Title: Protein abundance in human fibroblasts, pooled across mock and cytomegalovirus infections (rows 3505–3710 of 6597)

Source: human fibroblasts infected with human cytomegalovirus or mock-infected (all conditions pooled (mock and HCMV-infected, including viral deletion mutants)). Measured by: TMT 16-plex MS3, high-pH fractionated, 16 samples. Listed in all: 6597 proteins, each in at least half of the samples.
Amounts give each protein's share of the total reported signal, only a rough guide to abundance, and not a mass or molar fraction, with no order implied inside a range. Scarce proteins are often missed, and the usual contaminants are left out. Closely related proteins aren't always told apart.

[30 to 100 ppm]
- ADO
- AGO3
- AIFM2
- APAF1
- APC
- ARFRP1
- ARHGEF6
- ARMH3
- ATF2
- ATP11B
- ATP12A
- ATP1A4
- ATP6AP2
- AURKA
- BCKDHB
- BLM
- BOLA2
- BRCC3
- CACTIN
- CAND2
- CASK
- CASP6
- CD99
- CEP131
- CEP41
- CHMP6
- CLU
- CNRIP1
- COA3
- COMMD6
- COMMD8
- COX7A2L
- CPEB4
- CREB1
- CRELD1
- CROCC
- CSNK1E
- CTIF
- DAB2IP
- DBR1
- DCAF13
- DCTN6
- DDX49
- DHX8
- DNAJB6
- DNAJC19
- DTX3L
- EIF4EBP1
- EIF4ENIF1
- ELMOD2
- ELP2
- ELP4
- ENDOD1
- ENSA
- EXOSC1
- EXOSC6
- EXOSC8
- FADS1
- FAH
- FAM120B
- FAM210A
- FCF1
- FHL3
- FLAD1
- GADD45GIP1
- GALNT7
- GCAT
- GFM2
- GGA3
- GIPC1
- GIT1
- GLTP
- GNA11
- GNB3
- GTF2B
- GTF2H3
- H2AC21
- HEATR3
- HEATR5B
- HLA-B
- HPS3
- HS2ST1
- HYPK
- IMP4
- INTS13
- IRS2
- ITPR2
- KIAA1143
- KIF22
- KPNA6
- LEO1
- LRRC57
- LSM1
- LUC7L
- MAP3K7
- MARK1
- MARK2
- MED14
- MED21
- MET
- MFF
- MGAT2
- MGMT
- MICOS13
- MOCOS
- MRPL13
- MRPL53
- MRPL54
- MRPL55
- MRPS11
- MRPS30
- MRPS35
- MTERF3
- MTX1
- MXRA7
- NAGA
- NDC1
- NDUFA2
- NDUFA7
- NFATC2IP
- NFKBIB
- NPM3
- NQO2
- NR2C2AP
- NTMT1
- NUB1
- NUBP1
- NUMB
- OARD1
- OCIAD2
- PAFAH1B2
- PAIP1
- PARG
- PCCA
- PCID2
- PDCD6
- PDCL
- PDP1
- PEF1
- PHF10
- PIGK
- PIGT
- PKD2
- POLRMT
- PPIL2
- PPP3CB
- PPP6R1
- PSMB8
- PSMG3
- RAB3D
- RABGAP1
- RBFOX2
- RBMS3
- RGS10
- RICTOR
- RIN1
- RIOK1
- RIOK3
- RPS6KA1
- RRP8
- RUFY2
- SAMD4B
- SAP30BP
- SDCBP
- SEC61A2
- SEMA7A
- SETD7
- SHFL
- SIK3
- SLC12A6
- SLC16A3
- SLU7
- SMAP1
- SMNDC1
- SNCA
- SPAST
- SRCAP
- SRGAP2
- STX6
- TAF9
- TAP1
- TASOR
- TCAF1
- TDP1
- TDRD3
- TLK1
- TMED8
- TOLLIP
- TOM1L2
- TRA2A
- TRMT11
- TTC17
- TTC38
- TTC9C
- TXNDC9
- UBAC1
- UBP1
- UFSP2
- UL117 from Human cytomegalovirus
- UL150 from Human cytomegalovirus
- UL38 from Human cytomegalovirus
- US30 from Human cytomegalovirus
- UTP25
- VAMP7
- VPS37B
- WIZ